## Mus musculus Homer3 Homer protein homolog 3

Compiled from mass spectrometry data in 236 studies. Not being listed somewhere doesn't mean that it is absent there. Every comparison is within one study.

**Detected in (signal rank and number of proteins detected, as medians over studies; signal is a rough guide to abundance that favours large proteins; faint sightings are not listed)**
• Purkinje cells; rank 170 of 2600 (1 study)
• cerebellum; rank 260 of 3500 (12 studies, middle half 190 to 360)
• glomerular endothelial cells; rank 590 of 4000 (1 study)
• liver sinusoidal endothelial cells; rank 1000 of 6500 (1 study)
• frontal cortex; rank 1000 of 4200 (1 study)
• kidney glomerulus; rank 1400 of 8800 (1 study)
• liver endothelial cells; rank 1200 of 4100 (1 study)
• brain; rank 1400 of 5100 (25 studies, middle half 1100 to 2200)
• podocytes; rank 1800 of 7400 (1 study)
• bEnd.3 cells; rank 1800 of 5300 (2 studies, 1700 to 1800)
• dentate gyrus; rank 1500 of 3800 (2 studies, 580 to 2400)
• glomerulus; rank 1700 of 5100 (4 studies, 650 to 2500)
• hippocampal CA pyramidal cell layer; rank 1500 of 3800 (1 study)
• glomeruli; rank 2500 of 9700 (1 study)
• lung; rank 2000 of 5800 (17 studies, middle half 1500 to 2300)
• hippocampus; rank 1900 of 4700 (30 studies, middle half 1700 to 2400)
• brown adipose tissue; rank 2200 of 6000 (3 studies, 2200 to 3700)
• spinal cord stem cell cultures; rank 2600 of 7700 (1 study)
• brain endothelial cells; rank 1700 of 3100 (1 study)
• anterior presomitic mesoderm; rank 2800 of 7500 (1 study)
• somites; rank 2800 of 7500 (1 study)
• diaphragm; rank 2600 of 6100 (1 study)
• posterior presomitic mesoderm; rank 2800 of 7400 (1 study)
• back skin; rank 2000 of 3600 (1 study)
• lung tumor; rank 2400 of 5000 (2 studies)
• skin fibroblasts; rank 2500 of 5400 (1 study)
• mast cells; rank 2800 of 6600 (1 study)
• mammary tumor cells; rank 1900 of 2700 (1 study)
• neocortex; rank 2600 of 5100 (1 study)
• MEF cells; rank 2600 of 5100 (1 study)
• thoracic aorta; rank 3300 of 7900 (1 study)
• NIH-3T3 cells; rank 2800 of 5700 (5 studies, 1200 to 3900)
• heart; rank 2500 of 4500 (6 studies, 2000 to 4000)
• blood progenitor cells; rank 3500 of 8300 (1 study)
• astrocytes; rank 3000 of 6200 (1 study)
• neuroblastoma tumor; rank 3600 of 8200 (2 studies, 1600 to 5600)
• mIMCD-3 cells; rank 2800 of 5100 (2 studies, 2700 to 2900)
• pancreatic cancer cells; rank 3300 of 7100 (1 study)
• cortical astrocytes; rank 3200 of 6500 (1 study)
• C2C12 cells; rank 3200 of 6100 (2 studies, 2800 to 3500)
• calvarial osteoblasts; rank 2800 of 4800 (1 study)
• thalamus; rank 3800 of 8800 (1 study)
• small cell lung cancer cells; rank 3100 of 5700 (1 study)
• cardiac outflow tract; rank 3200 of 6200 (1 study)
• lung neutrophils; rank 2600 of 3800 (1 study)
• cortical neurons (Mus musculus with West Nile virus); rank 2900 of 4800 (1 study)
• spermatogonia; rank 2900 of 4600 (1 study)
• embryonic fibroblasts; rank 3500 of 6700 (15 studies, middle half 3000 to 4300)
• LM3 cells; rank 3300 of 5800 (1 study)
• MutuDC cells; rank 3500 of 6400 (1 study)
• visceral adipose tissue; rank 4100 of 8700 (1 study)
• hippocampal neurons; rank 3900 of 8000 (1 study)
• head; rank 3300 of 5800 (1 study)
• fibroblasts; rank 3900 of 7900 (1 study)
• muscle stem cells; rank 3700 of 6900 (1 study)
• bone marrow-derived macrophages; rank 3500 of 6200 (5 studies, 2000 to 4300)
• BV-2 cells; rank 3700 of 7100 (2 studies, 3700 to 3800)
• embryo head; rank 3900 of 7400 (1 study)
• peritoneal macrophages; rank 3700 of 6800 (1 study)
• embryonic cerebral cortex; rank 3600 of 6200 (2 studies, 3400 to 3700)
• subcutaneous adipose tissue; rank 4300 of 8700 (1 study)
• pancreatic cancer organoids; rank 3300 of 5100 (1 study)
• kidney; rank 3800 of 6800 (7 studies, 2500 to 5500)
• hippocampal graft (Homo sapiens with Mus musculus); rank 4000 of 7600 (1 study)
• cortical neurons; rank 3600 of 6000 (5 studies, 1700 to 5600)
• tenocytes; rank 3700 of 6200 (1 study)
• spleen; rank 4100 of 7400 (4 studies, 2000 to 5200)
• cancer-associated fibroblasts; rank 3500 of 5500 (1 study)
• Ba/F3 cells; rank 3600 of 5700 (1 study)
• epididymal white adipose tissue; rank 3700 of 5900 (2 studies, 3100 to 4300)
• striatum; rank 4300 of 7800 (3 studies, 3300 to 5900)
• ovary; rank 4000 of 6900 (2 studies, 3100 to 4900)
• gonadal adipose tissue; rank 4000 of 6400 (1 study)
• cerebral cortex; rank 4400 of 7700 (2 studies, 4200 to 4500)
• macrophages; rank 3700 of 5500 (2 studies, 3600 to 3800)
• retina; rank 4400 of 7500 (2 studies, 3800 to 5100)
• gonadal white adipocytes; rank 4400 of 7600 (1 study)
• microglia; rank 4500 of 7800 (2 studies, 3800 to 5300)
• lung fibroblasts; rank 4300 of 7100 (1 study)
• primary myoblasts; rank 4000 of 6000 (1 study)
• forebrain; rank 4500 of 7600 (1 study)
• subcutaneous white adipose tissue; rank 4400 of 7100 (2 studies, 3700 to 5000)
• liver; rank 4300 of 6800 (8 studies, middle half 4100 to 4700)
• embryonic stem cells; rank 4400 of 7200 (5 studies, 1800 to 4700)
• cultured microglia; rank 4400 of 7000 (1 study)
• E0771 cells; rank 4100 of 6000 (1 study)
• MH22a cells; rank 4200 of 6300 (1 study)
• sciatic nerve; rank 4500 of 7100 (2 studies)
• dorsal root ganglion; rank 5000 of 8800 (2 studies, 4100 to 5900)
• spinal cord macrophages; rank 5000 of 8400 (1 study)
• B16-F10 cells; rank 4700 of 7400 (1 study)
• IMG microglial cells; rank 5000 of 8100 (1 study)
• thymus; rank 5100 of 8000 (1 study)
• CD8+ T cells; rank 5100 of 7700 (1 study)

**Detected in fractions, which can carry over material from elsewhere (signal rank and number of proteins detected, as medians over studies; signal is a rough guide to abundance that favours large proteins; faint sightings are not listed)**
• cerebellum, synaptic membranes; rank 99 of 3000 (1 study)
• hippocampus, synaptosomes; rank 1100 of 6600 (2 studies, 830 to 1400)
• hippocampus, cytosol; rank 1800 of 7800 (1 study)
• lung, nuclear extract; rank 2000 of 7400 (1 study)

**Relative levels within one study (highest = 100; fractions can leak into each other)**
• glomerular endothelial cells 100, mesangial cells 3
• cerebellum 100, skeletal muscle 20, lung 17, liver 16, down to kidney 11
• BV-2 cells 100, cultured microglia 63, microglia 14
• cerebellum 100, hippocampus 17, cerebral cortex 5
• brain 100, liver 19, kidney 19
• lung 100, brain 65, spleen 45, heart 43, down to large intestine 18
• cerebellum 100, hippocampus 6, septum 4, tectum 1, down to frontal cortex 1

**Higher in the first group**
• 4 weeks vs 1 week of age — brain of C57BL/6J mice — 5.8x (n=9)
• Emc3 knockout vs floxed control — brown adipose tissue of mice — 1.6x (n=3)
• 50 nM rapamycin (40 h) vs DMSO in Elp3 knockout cells — mouse EPP2 pancreatic cancer cells with doxycycline-induced Cas9 — 1.6x (n=5)
• 120 h vs 0 h — mouse embryonic stem cell-derived gastruloids — 2.5x (n=3)
• medium from Atg7 knockout adipocytes vs medium from wild type adipocytes, both on high-fat diet — medium conditioned for 24 h by gonadal white adipose tissue adipocytes from high-fat-diet-fed mice — 1.7x (n=4)
• 6-AN/Cys@ZIF-8 (24 h) vs untreated — mouse Hepa1-6 hepatoma cells — 1.8x (n=4)
• p38a deletion (4-hydroxytamoxifen) vs ethanol vehicle — mouse mammary tumour cells with a conditional p38a (Mapk14) allele, SILAC-labelled cultures — 1.6x (n=7)
• tirapazamine-resistant subline (kept in 5 µM tirapazamine) vs parental line — mouse MH22a hepatoma cells — 1.4x (n=3)
• NHWD870 (4 mg/kg, 3 weeks) vs untreated — testis of six-week-old male C57 mice — 1.5x (n=3)
• HDAC1 knockout vs wild type, under classical Th2 polarisation — in vitro polarised CD4+ T cells from spleen and lymph nodes of mice — 2.2x (n=4)
• HDAC1 knockout vs wild type, under pathogenic Th2 polarisation — in vitro polarised CD4+ T cells from spleen and lymph nodes of mice — 2.1x (n=3)

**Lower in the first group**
• CYLD-deficient vs wild-type, day 4 of reprogramming — mouse embryonic fibroblasts and early iPSC colonies during reprogramming with Yamanaka factors — 1.6x (n=3)
• serum/LIF steady state vs 2iL ground state — mouse E14Tg2a embryonic stem cells — quantified only in 2iL ground state (n=3)
• epiblast-like stem cells (72 h) vs 2iL ground state — mouse E14Tg2a embryonic stem cells — quantified only in 2iL ground state (n=3)
• 2iL to serum/LIF for 1 day vs 2iL — mouse E14Tg2a embryonic stem cells — quantified only in 2iL ground state (n=3)
• 48 h vs 0 h — mouse embryonic stem cell-derived gastruloids — quantified only in 0 h (n=3)
• AAV wild-type Rbm20 vs PBS, in wild-type mice — hearts of mice — 1.3x (n=4)
• 4 weeks vs 1 week of age — kidney of C57BL/6J mice — 2x (n=10)
• Slc6a6 (TauT) knockout vs wild type — Lin-negative leukemia stem cells sorted from spleens of leukemic mice — 1.6x (n=5)
• bleomycin vs saline, in Vcan heterozygous mice — lung tissue of mice — 1.8x (n=3)
• osmotic stress (sucrose 450 mosm/L, 24 h) vs control medium, both mock transfected — mouse embryonic fibroblast (MEF) cells — 1.7x (n=5)
• Mfn2 knockout vs control, at 8 weeks — YFP-high sorted Purkinje neurons of mice — 1.7x (n=3)

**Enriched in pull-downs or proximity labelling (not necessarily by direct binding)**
• LysoTag lysosome IP vs mock IP, VPS35 D620N — anti-HA pull-downs from immortalized mouse embryonic fibroblasts — 11x (n=6)
• LysoTag lysosome IP vs mock IP — anti-HA pull-downs from homozygous VPS35 D620N knock-in mouse embryonic fibroblasts — 5x (n=6)
• Homer1 intrabody-TurboID vs control TurboID — biotinylated proteins captured from hippocampal CA1 pyramidal neurons of mice — 53x (n=4)
• TMEM192-3xHA anti-HA LysoIP vs untagged background, cells without human APOE — anti-HA lysosome immunoprecipitates from mouse Neuro-2a neuroblastoma cells — 9.3x (n=3)
• TMEM192-3xHA anti-HA LysoIP vs untagged background, cells expressing human APOE3 — anti-HA lysosome immunoprecipitates from mouse Neuro-2a neuroblastoma cells — 29x (n=3)
• TMEM192-3xHA anti-HA LysoIP vs untagged background, cells expressing human APOE4 — anti-HA lysosome immunoprecipitates from mouse Neuro-2a neuroblastoma cells — 11x (n=3)

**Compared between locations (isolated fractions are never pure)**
• isolated brain endothelial cells vs full brain tissue — Mus musculus — 6.9x lower (n=4)
• cerebellum vs hippocampus, males — Mus musculus synaptic membranes — 14x higher (n=4)
• cerebellum vs frontal cortex — Mus musculus — 160x higher (n=8)
• dentate gyrus granule cells vs CA pyramidal cells — Mus musculus — 6.6x lower (n=2)
• hippocampus vs cerebral cortex — Mus musculus — quantified only in hippocampus (n=16)
• kidney vs brain — Mus musculus — 5.3x lower (n=2)
• liver vs brain — Mus musculus — 5.3x lower (n=2)
• lung vs liver, ZT7 — Mus musculus nuclear extract — 9.7x higher (n=3)
• lung vs liver, ZT10 — Mus musculus nuclear extract — 11x higher (n=3)
• mesangial cells vs endothelial cells — Mus musculus — 26x lower (n=5)
• podocytes vs endothelial cells — Mus musculus — 33x lower (n=5)
• telencephalon vs cerebellum — Mus musculus — 7.3x lower (n=4)

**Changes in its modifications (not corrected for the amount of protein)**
• S159 phosphorylation (Q99JP6): BCNU and auranofin (2 h) vs untreated, both without insulin — 3T3-L1 adipocytes differentiated in culture from fibroblasts — 2x higher (n=4)
• S159 phosphorylation (Q99JP6): dexamethasone vs untreated, both insulin-stimulated — mouse 3T3-L1 adipocytes differentiated in culture — 1.7x lower (n=4)
• S159 phosphorylation (Q99JP6): ruxolitinib and EPO vs EPO alone, wild-type JAK2 — mouse Ba/F3 pro-B cells expressing JAK2 — 3.4x lower (n=4)
• S159 phosphorylation (Q99JP6): MEK inhibitor vs DMSO — mouse Ba/F3 pro-B cells expressing JAK2 V617F — 1.8x lower (n=4)
• S159 phosphorylation (Q99JP6): pilocarpine-induced status epilepticus vs mock treatment, both 24 h after, diazepam given to both — hippocampus of adult male C57BL/6N mice — 1.6x higher (n=4)
• S159 phosphorylation (Q99JP6): 32 °C vs 37 °C, both in 350 mOsm/l medium — quiescent primary lung fibroblasts from mice, grown to confluence in culture — 2.3x lower (n=2)
• S159 phosphorylation (Q99JP6): day 3 vs day 1 after plating, Erk1 R84S — mouse NIH3T3 cell clones stably expressing human Erk1 — 2.8x higher (n=3)
• S159 phosphorylation (Q99JP6): Fgfr2 lacking exon 18 overexpression vs GFP — mouse NMuMG mammary epithelial cells stably expressing the indicated construct — quantified only in Fgfr2-dE18 (n=4)
• S159 phosphorylation (Q99JP6): Fgfr2 lacking exon 18 fused to Bicc1 vs full-length Fgfr2 fused to Bicc1 — mouse NMuMG mammary epithelial cells stably expressing the indicated construct — 2.4x higher (n=3)
• S254 phosphorylation (Q99JP6): pilocarpine-induced status epilepticus vs mock treatment, both 24 h after, diazepam given to both — hippocampus of adult male C57BL/6N mice — 1.6x higher (n=4)
• T162 phosphorylation (Q99JP6): pilocarpine-induced status epilepticus vs mock treatment, both 4 h after, diazepam given to both — hippocampus of adult male C57BL/6N mice — 1.5x higher (n=4)
• T282 phosphorylation (Q99JP6): pilocarpine-induced status epilepticus vs mock treatment, both 4 h after, diazepam given to both — hippocampus of adult male C57BL/6N mice — 1.6x higher (n=4)